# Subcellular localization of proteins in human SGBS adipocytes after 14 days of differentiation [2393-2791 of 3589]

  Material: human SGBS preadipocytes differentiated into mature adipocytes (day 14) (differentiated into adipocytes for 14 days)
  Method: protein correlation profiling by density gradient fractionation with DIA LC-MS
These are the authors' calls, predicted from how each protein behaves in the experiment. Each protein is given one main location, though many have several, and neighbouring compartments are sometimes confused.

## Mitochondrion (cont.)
  NDUFB6 – NADH dehydrogenase [ubiquinone] 1 beta subcomplex subunit 6
  NDUFB7 – NADH dehydrogenase [ubiquinone] 1 beta subcomplex subunit 7
  NDUFB8 – NADH dehydrogenase [ubiquinone] 1 beta subcomplex subunit 8, mitochondrial
  NDUFS1 – NADH-ubiquinone oxidoreductase 75 kDa subunit, mitochondrial
  NDUFS2 – NADH dehydrogenase [ubiquinone] iron-sulfur protein 2, mitochondrial
  NDUFS4 – NADH dehydrogenase [ubiquinone] iron-sulfur protein 4, mitochondrial
  NDUFS5 – NADH dehydrogenase [ubiquinone] iron-sulfur protein 5
  NDUFS6 – NADH dehydrogenase [ubiquinone] iron-sulfur protein 6, mitochondrial
  NDUFS7 – NADH dehydrogenase [ubiquinone] iron-sulfur protein 7, mitochondrial
  NDUFS8 – NADH dehydrogenase [ubiquinone] iron-sulfur protein 8, mitochondrial
  NDUFV1 – NADH dehydrogenase [ubiquinone] flavoprotein 1, mitochondrial
  NDUFV2 – NADH dehydrogenase [ubiquinone] flavoprotein 2, mitochondrial
  NDUFV3 – NADH dehydrogenase [ubiquinone] flavoprotein 3, mitochondrial
  NFU1 – NFU1 iron-sulfur cluster scaffold homolog, mitochondrial
  NIN – Ninein; UniProt gives cytoplasm and cytoskeleton
  NIPSNAP1 – Protein NipSnap homolog 1
  NIPSNAP2 – Protein NipSnap homolog 2
  NIPSNAP3A – Protein NipSnap homolog 3A; UniProt gives cytoplasm and cytosol
  NIPSNAP3B – Protein NipSnap homolog 3B
  NLN – Neurolysin, mitochondrial
  NLRX1 – NLR family member X1
  NME3 – Nucleoside diphosphate kinase 3
  NME4 – Nucleoside diphosphate kinase, mitochondrial
  NME6 – Nucleoside diphosphate kinase 6
  NNT – NAD(P) transhydrogenase, mitochondrial
  NOA1 – Nitric oxide-associated protein 1
  NSUN4 – 5-cytosine rRNA methyltransferase NSUN4
  NT5C3A – Cytosolic 5'-nucleotidase 3A; UniProt gives cytoplasm and endoplasmic reticulum
  NT5DC2 – 5'-nucleotidase domain-containing protein 2; UniProt gives cytoplasm
  NUBPL – Iron-sulfur cluster transfer protein NUBPL
  NUDT8 – Mitochondrial coenzyme A diphosphatase NUDT8
  OAT – Ornithine aminotransferase, mitochondrial
  OCIAD1 – OCIA domain-containing protein 1; UniProt gives endosome
  OCIAD2 – OCIA domain-containing protein 2
  OGDH – 2-oxoglutarate dehydrogenase complex component E1
  OMA1 – Metalloendopeptidase OMA1, mitochondrial
  OPA1 – Dynamin-like GTPase OPA1, mitochondrial
  OPA3 – Optic atrophy 3 protein
  ORMDL3 – ORM1-like protein 3; UniProt gives endoplasmic reticulum
  OSGEPL1 – tRNA N6-adenosine threonylcarbamoyltransferase, mitochondrial
  OXA1L – Mitochondrial inner membrane protein OXA1L
  OXCT1 – Succinyl-CoA:3-ketoacid coenzyme A transferase 1, mitochondrial
  OXLD1 – Oxidoreductase-like domain-containing protein 1
  OXNAD1 – Oxidoreductase NAD-binding domain-containing protein 1
  OXSM – 3-oxoacyl-[acyl-carrier-protein] synthase, mitochondrial
  PAM16 – Coronin
  PARS2 – Probable proline--tRNA ligase, mitochondrial
  PC – Pyruvate carboxylase, mitochondrial
  PCK2 – Phosphoenolpyruvate carboxykinase [GTP], mitochondrial
  PDE12 – 2',5'-phosphodiesterase 12
  PDHA1 – Pyruvate dehydrogenase E1 component subunit alpha, somatic form, mitochondrial
  PDHB – Pyruvate dehydrogenase E1 component subunit beta, mitochondrial
  PDHX – Pyruvate dehydrogenase protein X component, mitochondrial
  PDK1 – [Pyruvate dehydrogenase (acetyl-transferring)] kinase isozyme 1, mitochondrial
  PDP1 – [Pyruvate dehydrogenase [acetyl-transferring]]-phosphatase 1, mitochondrial
  PDSS2 – All trans-polyprenyl-diphosphate synthase PDSS2
  PECR – Peroxisomal trans-2-enoyl-CoA reductase; UniProt gives peroxisome
  PEX13 – Peroxisomal membrane protein PEX13; UniProt gives peroxisome
  PGAM5 – Serine/threonine-protein phosphatase PGAM5, mitochondrial
  PHB1 – Prohibitin 1
  PHB2 – Prohibitin-2
  PIGB – GPI alpha-1,2-mannosyltransferase 3; UniProt gives endoplasmic reticulum
  PITRM1 – Presequence protease, mitochondrial
  PJA2 – E3 ubiquitin-protein ligase Praja-2; UniProt gives cytoplasm and cell membrane
  PLGRKT – Plasminogen receptor (KT); UniProt gives cell membrane
  PLPP1 – Phospholipid phosphatase 1; UniProt gives cell membrane and apical cell membrane
  PMPCA – Mitochondrial-processing peptidase subunit alpha
  PMPCB – Mitochondrial-processing peptidase subunit beta
  PNPLA4 – Patatin-like phospholipase domain-containing protein 4
  PNPLA8 – Patatin like domain 8, phospholipase A2
  PNPT1 – Polyribonucleotide nucleotidyltransferase 1, mitochondrial
  POLRMT – DNA-directed RNA polymerase, mitochondrial
  POMT1 – Dolichyl-phosphate-mannose--protein mannosyltransferase
  PPA2 – Inorganic pyrophosphatase 2
  PPIF – Peptidyl-prolyl cis-trans isomerase F, mitochondrial
  PPTC7 – Protein phosphatase PTC7 homolog
  PRADC1 – Protease-associated domain-containing protein 1; UniProt gives secreted
  PRDX3 – Thioredoxin-dependent peroxide reductase, mitochondrial
  PRORP – Mitochondrial ribonuclease P catalytic subunit
  PTCD2 – Pentatricopeptide repeat-containing protein 2, mitochondrial
  PTCD3 – Small ribosomal subunit protein mS39
  PTGES2 – Prostaglandin E synthase 2; UniProt gives Golgi and cytoplasm
  PTGR3 – Prostaglandin reductase 3; UniProt gives peroxisome
  PTRH1 – Peptidyl-tRNA hydrolase
  PUS1 – Pseudouridylate synthase 1 homolog
  PXMP2 – Peroxisomal membrane protein 2; UniProt gives peroxisome
  PYCR1 – Pyrroline-5-carboxylate reductase 1, mitochondrial
  PYROXD2 – Pyridine nucleotide-disulfide oxidoreductase domain-containing protein 2
  QRSL1 – Glutamyl-tRNA(Gln) amidotransferase subunit A, mitochondrial
  RANBP6 – Ran-binding protein 6; UniProt gives cytoplasm and nucleus
  RARS2 – Probable arginine--tRNA ligase, mitochondrial
  RASA1 – Ras GTPase-activating protein 1; UniProt gives cytoplasm
  RCC1L – RCC1-like G exchanging factor-like protein
  RDH13 – Retinol dehydrogenase 13
  REXO2 – Oligoribonuclease, mitochondrial
  RHOT1 – Mitochondrial Rho GTPase 1
  RHOT2 – Mitochondrial Rho GTPase 2
  RIDA – 2-iminobutanoate/2-iminopropanoate deaminase
  RMDN2 – Regulator of microtubule dynamics protein 2; UniProt gives membrane and cytoplasm
  RMDN3 – Regulator of microtubule dynamics protein 3
  RPAP2 – Putative RNA polymerase II subunit B1 CTD phosphatase RPAP2; UniProt gives cytoplasm and nucleus
  RPUSD3 – Mitochondrial mRNA pseudouridine synthase RPUSD3
  RPUSD4 – Pseudouridylate synthase RPUSD4, mitochondrial
  RTN4IP1 – NAD(P)H oxidoreductase RTN4IP1, mitochondrial
  SARNP – SAP domain-containing ribonucleoprotein; UniProt gives nucleus
  SCAPER – S phase cyclin A-associated protein in the endoplasmic reticulum; UniProt gives endoplasmic reticulum and nucleus
  SCO1 – Protein SCO1 homolog, mitochondrial
  SCO2 – Protein SCO2 homolog, mitochondrial
  SDHA – Succinate dehydrogenase [ubiquinone] flavoprotein subunit, mitochondrial
  SDHB – Succinate dehydrogenase [ubiquinone] iron-sulfur subunit, mitochondrial
  SDHC – Succinate dehydrogenase cytochrome b560 subunit, mitochondrial
  SDR39U1 – Epimerase family protein SDR39U1
  SETX – Probable helicase senataxin; UniProt gives nucleus and nucleoplasm
  SFXN1 – Sideroflexin-1
  SFXN4 – Sideroflexin-4
  SHMT2 – Serine hydroxymethyltransferase, mitochondrial
  SIRT3 – NAD-dependent protein deacetylase sirtuin-3, mitochondrial
  SIRT5 – NAD-dependent protein deacylase sirtuin-5, mitochondrial
  SLC25A1 – Tricarboxylate transport protein, mitochondrial
  SLC25A10 – Mitochondrial dicarboxylate carrier
  SLC25A11 – Mitochondrial 2-oxoglutarate/malate carrier protein
  SLC25A12 – Electrogenic aspartate/glutamate antiporter SLC25A12, mitochondrial
  SLC25A13 – Electrogenic aspartate/glutamate antiporter SLC25A13, mitochondrial
  SLC25A19 – Mitochondrial thiamine pyrophosphate carrier
  SLC25A20 – Mitochondrial carnitine/acylcarnitine carrier protein
  SLC25A22 – Mitochondrial glutamate carrier 1
  SLC25A24 – Mitochondrial adenyl nucleotide antiporter SLC25A24
  SLC25A3 – Solute carrier family 25 member 3
  SLC25A35 – Solute carrier family 25 member 35
  SLC25A42 – Mitochondrial coenzyme A transporter SLC25A42
  SLC25A44 – Solute carrier family 25 member 44
  SLC25A46 – Mitochondrial outer membrane protein SLC25A46
  SLC25A5 – ADP/ATP translocase 2
  SLC25A51 – Mitochondrial nicotinamide adenine dinucleotide transporter SLC25A51
  SLC25A6 – ADP/ATP translocase 3
  SLC30A9 – Proton-coupled zinc antiporter SLC30A9, mitochondrial
  SLC38A7 – Sodium-coupled neutral amino acid transporter 7; UniProt gives lysosome and cell projection
  SLC39A1 – Solute carrier family 39 member 1
  SLC6A8 – Sodium- and chloride-dependent creatine transporter 1; UniProt gives cell membrane and apical cell membrane
  SLIRP – SRA stem-loop-interacting RNA-binding protein, mitochondrial
  SMIM12 – Small integral membrane protein 12; UniProt gives membrane
  SOD2 – Superoxide dismutase [Mn], mitochondrial
  SPG7 – Mitochondrial inner membrane m-AAA protease component paraplegin
  SPRYD4 – SPRY domain-containing protein 4
  SSBP1 – Single-stranded DNA-binding protein, mitochondrial
  STOML2 – Stomatin-like protein 2, mitochondrial
  SUCLA2 – Succinate--CoA ligase [ADP-forming] subunit beta, mitochondrial
  SUCLG1 – Succinate--CoA ligase [ADP/GDP-forming] subunit alpha, mitochondrial
  SUCLG2 – Succinate--CoA ligase [GDP-forming] subunit beta, mitochondrial
  SUGCT – Succinyl-CoA:glutarate CoA-transferase
  SUOX – Sulfite oxidase, mitochondrial
  SUPV3L1 – ATP-dependent RNA helicase SUPV3L1, mitochondrial
  SURF1 – Surfeit locus protein 1
  TACO1 – Translational activator of cytochrome c oxidase 1
  TAMM41 – Phosphatidate cytidylyltransferase, mitochondrial
  TARS2 – Threonine--tRNA ligase, mitochondrial
  TAZ – Tafazzin family protein
  TBRG4 – FAST kinase domain-containing protein 4
  TEX261 – Protein TEX261; UniProt gives membrane
  TFAM – Transcription factor A, mitochondrial
  TFB1M – Dimethyladenosine transferase 1, mitochondrial
  TFB2M – Dimethyladenosine transferase 2, mitochondrial
  TGFBR3 – Transforming growth factor beta receptor type 3; UniProt gives cell membrane and secreted
  THNSL1 – Threonine synthase-like 1
  TIMM10 – Mitochondrial import inner membrane translocase subunit Tim10
  TIMM17A – Mitochondrial import inner membrane translocase subunit Tim17-A
  TIMM21 – Mitochondrial import inner membrane translocase subunit Tim21
  TIMM23 – Mitochondrial import inner membrane translocase subunit Tim23
  TIMM29 – Mitochondrial import inner membrane translocase subunit Tim29
  TIMM44 – Mitochondrial import inner membrane translocase subunit TIM44
  TIMM50 – Mitochondrial import inner membrane translocase subunit TIM50
  TIMM8A – Mitochondrial import inner membrane translocase subunit Tim8 A
  TIMM8B – Mitochondrial import inner membrane translocase subunit Tim8 B
  TIMMDC1 – Complex I assembly factor TIMMDC1, mitochondrial
  TK2 – Thymidine kinase 2, mitochondrial
  TM7SF3 – Transmembrane 7 superfamily member 3; UniProt gives cell membrane
  TMEM104 – Transmembrane protein 104; UniProt gives membrane
  TMEM11 – Transmembrane protein 11, mitochondrial
  TMEM126A – Transmembrane protein 126A
  TMEM160 – Transmembrane protein 160
  TMEM256 – Transmembrane protein 256; UniProt gives membrane
  TMEM259 – Transmembrane protein 259
  TMEM65 – Transmembrane protein 65
  TMEM70 – Transmembrane protein 70, mitochondrial
  TMLHE – Trimethyllysine dioxygenase, mitochondrial
  TOMM20 – Mitochondrial import receptor subunit TOM20 homolog
  TOMM22 – Mitochondrial import receptor subunit TOM22 homolog
  TOMM40 – Mitochondrial import receptor subunit TOM40 homolog
  TOMM70 – Mitochondrial import receptor subunit TOM70
  TRAP1 – Heat shock protein 75 kDa, mitochondrial
  TRIP12 – E3 ubiquitin-protein ligase TRIP12; UniProt gives nucleus and nucleoplasm
  TRIT1 – tRNA dimethylallyltransferase
  TRMT10C – tRNA methyltransferase 10 homolog C
  TRMT11 – tRNA (guanine(10)-N(2))-methyltransferase TRMT11; UniProt gives cytoplasm
  TRMT5 – tRNA (guanine(37)-N(1))-methyltransferase
  TRMT61B – tRNA (adenine(58)-N(1))-methyltransferase, mitochondrial
  TRUB2 – Pseudouridylate synthase TRUB2, mitochondrial
  TSFM – Elongation factor Ts, mitochondrial
  TST – Thiosulfate sulfurtransferase
  TTC19 – Tetratricopeptide repeat protein 19, mitochondrial
  TTN – Titin; UniProt gives cytoplasm and nucleus
  TTYH3 – Protein tweety homolog 3; UniProt gives cell membrane
  TUFM – Elongation factor Tu, mitochondrial
  TXN2 – Thioredoxin, mitochondrial
  TXNRD2 – thioredoxin-disulfide reductase (NADPH)
  UMPS – Uridine 5'-monophosphate synthase
  UQCC1 – Ubiquinol-cytochrome c reductase complex assembly factor 1
  UQCC4 – Ubiquinol-cytochrome c reductase complex assembly factor 4
  UQCRC1 – Cytochrome b-c1 complex subunit 1, mitochondrial
  UQCRC2 – Cytochrome b-c1 complex subunit 2, mitochondrial
  UQCRFS1 – Cytochrome b-c1 complex subunit Rieske, mitochondrial
  UQCRH – Cytochrome b-c1 complex subunit 6, mitochondrial
  UQCRQ – Cytochrome b-c1 complex subunit 8
  USP30 – Ubiquitin carboxyl-terminal hydrolase 30
  VARS2 – Valine--tRNA ligase, mitochondrial
  VDAC1 – Non-selective voltage-gated ion channel VDAC1
  VDAC2 – Non-selective voltage-gated ion channel VDAC2
  WARS2 – Tryptophan--tRNA ligase, mitochondrial
  XPNPEP3 – Xaa-Pro aminopeptidase 3
  YBEY – Endoribonuclease YbeY; UniProt gives nucleus
  YME1L1 – ATP-dependent zinc metalloprotease YME1L1

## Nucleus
  A0A087WWQ2 – 18S rRNA (pseudouridine(1248)-N1)-methyltransferase
  ACTL6A – Actin-like protein 6A
  ADARB1 – Double-stranded RNA-specific editase 1
  ADNP – Activity-dependent neuroprotector homeobox protein
  AHCTF1 – Protein ELYS
  ALYREF – THO complex subunit 4
  ANKHD1 – Ankyrin repeat and KH domain-containing protein 1; UniProt gives cytoplasm
  API5 – Apoptosis inhibitor 5
  APOC1 – Apolipoprotein C-I; UniProt gives secreted
  APOM – Apolipoprotein M; UniProt gives secreted
  AQR – RNA helicase aquarius
  ARB2A – Cotranscriptional regulator ARB2A
  ARHGEF10 – Rho guanine nucleotide exchange factor 10
  ARID4B – AT-rich interactive domain-containing protein 4B
  ATRX – Transcriptional regulator ATRX
  BACC1 – BPTF-associated chromatin complex component 1
  BANP – Protein BANP
  BAZ1B – Tyrosine-protein kinase BAZ1B
  BCAS2 – Pre-mRNA-splicing factor SPF27
  BCL2L2 – Bcl-2-like protein 2; UniProt gives mitochondrion
  BCLAF1 – Bcl-2-associated transcription factor 1
  BGN – Biglycan; UniProt gives secreted and extracellular space
  BLOC1S1 – Biogenesis of lysosome-related organelles complex 1 subunit 1; UniProt gives mitochondrion and cytoplasm
  BLOC1S4 – Biogenesis of lysosome-related organelles complex 1 subunit 4; UniProt gives cytoplasm
  BMS1 – Ribosome biogenesis protein BMS1 homolog
  BOP1 – Ribosome biogenesis protein BOP1
  BRIX1 – Ribosome biogenesis protein BRX1 homolog
  BUB3 – Mitotic checkpoint protein BUB3
  CASC3 – Protein CASC3
  CCAR1 – Cell division cycle and apoptosis regulator protein 1; UniProt gives cytoplasm and perinuclear region
  CCAR2 – Cell cycle and apoptosis regulator protein 2
  CCNYL1 – Cyclin-Y-like protein 1; UniProt gives cell membrane
  CEBPA – CCAAT/enhancer-binding protein alpha
  CEBPB – CCAAT/enhancer-binding protein beta
  CEBPZ – CCAAT/enhancer-binding protein zeta
  CELF2 – CUGBP Elav-like family member 2
  CENPV – Centromere protein V
  CHERP – Calcium homeostasis endoplasmic reticulum protein; UniProt gives cytoplasm and perinuclear region
  CLP1 – Polyribonucleotide 5'-hydroxyl-kinase Clp1
  CMAS – N-acylneuraminate cytidylyltransferase
  CNOT11 – CCR4-NOT transcription complex subunit 11
  CNOT2 – CCR4-NOT transcription complex subunit 2
  CNOT9 – CCR4-NOT transcription complex subunit 9
  COX6B1 – Cytochrome c oxidase subunit 6B1; UniProt gives mitochondrion
  COX6C – Cytochrome c oxidase subunit 6C; UniProt gives mitochondrion
  COX7A2 – Cytochrome c oxidase subunit 7A2, mitochondrial; UniProt gives mitochondrion
  CPSF2 – Cleavage and polyadenylation specificity factor subunit 2
  CPSF3 – Cleavage and polyadenylation specificity factor subunit 3
  CSNK2A1 – Casein kinase II subunit alpha
  CSTF2 – Cleavage stimulation factor subunit 2
  CTBP2 – C-terminal-binding protein 2
  CTR9 – RNA polymerase-associated protein CTR9 homolog
  CWC22 – Pre-mRNA-splicing factor CWC22 homolog
  DAPK3 – Death-associated protein kinase 3
  DCAF13 – DDB1- and CUL4-associated factor 13
  DCLK1 – Serine/threonine-protein kinase DCLK1
  DDX17 – RNA helicase
  DDX18 – ATP-dependent RNA helicase DDX18
  DDX23 – Probable ATP-dependent RNA helicase DDX23
  DDX24 – ATP-dependent RNA helicase DDX24
  DDX31 – ATP-dependent DNA helicase DDX31
  DDX39A – ATP-dependent RNA helicase DDX39A
  DDX42 – ATP-dependent RNA helicase DDX42
  DDX46 – Probable ATP-dependent RNA helicase DDX46
  DDX47 – Probable ATP-dependent RNA helicase DDX47
  DDX5 – Probable ATP-dependent RNA helicase DDX5
  DDX51 – ATP-dependent RNA helicase DDX51
  DDX54 – ATP-dependent RNA helicase DDX54
  DDX56 – Probable ATP-dependent RNA helicase DDX56
  DGKA – Diacylglycerol kinase alpha; UniProt gives cytoplasm and cytosol
  DHX15 – ATP-dependent RNA helicase DHX15
  DHX9 – ATP-dependent RNA helicase A
  DKC1 – H/ACA ribonucleoprotein complex subunit DKC1
  DNMBP – Dynamin-binding protein; UniProt gives cytoplasm and Golgi
  DTX3L – E3 ubiquitin-protein ligase DTX3L
  EBF3 – Transcription factor COE3
  EBNA1BP2 – Probable rRNA-processing protein EBP2
  EIF4A3 – Eukaryotic initiation factor 4A-III
  ELAVL1 – ELAV-like protein 1
  ERCC2 – General transcription and DNA repair factor IIH helicase subunit XPD
  ERH – Enhancer of rudimentary homolog
  ERLIN1 – Erlin-1; UniProt gives endoplasmic reticulum
  ESF1 – ESF1 homolog
  ETV6 – Transcription factor ETV6
  EXOSC1 – Exosome complex component CSL4
  EXOSC4 – Exosome complex component RRP41
  EXOSC9 – Exosome complex component RRP45
  F10 – Coagulation factor X; UniProt gives secreted
  FAM98B – Protein FAM98B
  FBL – rRNA 2'-O-methyltransferase fibrillarin
  FBN2 – Fibrillin-2; UniProt gives secreted and extracellular space
  FNBP4 – Formin-binding protein 4
  FOXK1 – Forkhead box protein K1
  FTSJ3 – pre-rRNA 2'-O-ribose RNA methyltransferase FTSJ3
  FUBP3 – Far upstream element-binding protein 3
  GAR1 – H/ACA ribonucleoprotein complex subunit 1
  GLE1 – mRNA export factor GLE1
  GNL3 – Guanine nucleotide-binding protein-like 3
  GPATCH8 – G patch domain-containing protein 8
  GTF2F2 – General transcription factor IIF subunit 2
  GTF3C1 – General transcription factor 3C polypeptide 1
  GTPBP4 – GTP-binding protein 4
  H1-0 – Histone H1.0
  H1-10 – Histone H1.10
  H1-4 – Histone H1.4
  H1-5 – Histone H1.5
  H2AZ1 – Histone H2A.Z
  H2BC17 – Histone H2B type 1-O
  H4C1 – Histone H4
  HABP4 – Intracellular hyaluronan-binding protein 4
  HCFC1 – Host cell factor 1
  HDAC1 – Histone deacetylase 1
  HDAC2 – Histone deacetylase 2
  HDGFL2 – Hepatoma-derived growth factor-related protein 2
  HEATR1 – HEAT repeat-containing protein 1
  HMG20A – High mobility group protein 20A
  HMGN2 – Non-histone chromosomal protein HMG-17
  HMGN3 – High mobility group nucleosome-binding domain-containing protein 3
  HNRNPA0 – Heterogeneous nuclear ribonucleoprotein A0
  HNRNPA1 – Heterogeneous nuclear ribonucleoprotein A1
  HNRNPA2B1 – Heterogeneous nuclear ribonucleoproteins A2/B1
  HNRNPA3 – Heterogeneous nuclear ribonucleoprotein A3
  HNRNPAB – Heterogeneous nuclear ribonucleoprotein A/B
  HNRNPDL – Heterogeneous nuclear ribonucleoprotein D-like
  HNRNPH3 – Heterogeneous nuclear ribonucleoprotein H3
  HNRNPL – Heterogeneous nuclear ribonucleoprotein L
  HNRNPR – Heterogeneous nuclear ribonucleoprotein R
  HNRNPU – Heterogeneous nuclear ribonucleoprotein U
  HNRNPUL1 – Heterogeneous nuclear ribonucleoprotein U-like protein 1
  HNRNPUL2 – Heterogeneous nuclear ribonucleoprotein U-like protein 2
  HP1BP3 – Heterochromatin protein 1-binding protein 3
  HTATSF1 – 17S U2 SnRNP complex component HTATSF1
  IFIT1 – Antiviral innate immune response effector IFIT1; UniProt gives cytoplasm
  ILF2 – Interleukin enhancer-binding factor 2
  ILF3 – Interleukin enhancer-binding factor 3
  IMP3 – U3 small nucleolar ribonucleoprotein protein IMP3
  INTS1 – Integrator complex subunit 1
  INTS3 – Integrator complex subunit 3
  INTS6 – Integrator complex subunit 6
  IRF2BP2 – Interferon regulatory factor 2-binding protein 2
  IWS1 – Protein IWS1 homolog
  JUP – Junction plakoglobin
  KDM1A – Lysine-specific histone demethylase 1A
  KDM3B – Lysine-specific demethylase 3B
  KHDRBS1 – KH domain-containing, RNA-binding, signal transduction-associated protein 1
  KHDRBS3 – KH domain-containing, RNA-binding, signal transduction-associated protein 3
  LARP7 – La-related protein 7
  LEO1 – RNA polymerase-associated protein LEO1
  LMNA – Prelamin-A/C
  LMNB1 – Lamin-B1
  LMNB2 – Lamin-B2
  LRRC41 – Leucine-rich repeat-containing protein 41
  LYAR – Cell growth-regulating nucleolar protein
  MACROH2A2 – Core histone macro-H2A.2
  MAGOH – Protein mago nashi homolog
  MAPK12 – Mitogen-activated protein kinase 12
  MBOAT2 – Membrane-bound glycerophospholipid O-acyltransferase 2; UniProt gives endoplasmic reticulum
  MCM2 – DNA replication licensing factor MCM2
  MCM3AP – Germinal-center associated nuclear protein
  MECP2 – Methyl-CpG-binding protein 2
  MED1 – Mediator of RNA polymerase II transcription subunit 1
  MED12 – Mediator of RNA polymerase II transcription subunit 12
  MED23 – Mediator of RNA polymerase II transcription subunit 23
  MED27 – Mediator of RNA polymerase II transcription subunit 27
  MED4 – Mediator of RNA polymerase II transcription subunit 4
  MLF2 – Myeloid leukemia factor 2
  MORF4L1 – Mortality factor 4-like protein 1
  MRE11 – Double-strand break repair protein MRE11
  MTA2 – Metastasis-associated protein MTA2
  MTREX – Exosome RNA helicase MTR4
  MYBBP1A – Myb-binding protein 1A
  MYEF2 – Myelin expression factor 2
  MYO1D – Unconventional myosin-Id; UniProt gives cytoplasm and perikaryon
  NAT10 – RNA cytidine acetyltransferase
  NBN – Nibrin
  NCBP1 – Nuclear cap-binding protein subunit 1
  NCBP3 – Nuclear cap-binding protein subunit 3
  NELFA – Negative elongation factor complex member A